# D19A D19A, Drosophila melanogaster

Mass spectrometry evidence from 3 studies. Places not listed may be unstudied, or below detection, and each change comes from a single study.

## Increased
Fl(2)d knockdown vs lacZ control knockdown, in Drosophila S2R+ cells: 1.7-fold (n=4)

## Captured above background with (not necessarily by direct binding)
poly(I:C) vs poly(C), in nucleic acid affinity pull-downs from lysates of Drosophila melanogaster S2 cells: 2.8-fold (n=4)
hangover-FLAG anti-FLAG IP vs untagged control anti-FLAG IP, in nuclear extracts of Drosophila S2 cells: 3.5-fold (n=3)
hangover-GFP anti-GFP IP vs untagged control anti-GFP IP, in nuclear extracts of Drosophila S2 cells: 2.2-fold (n=3)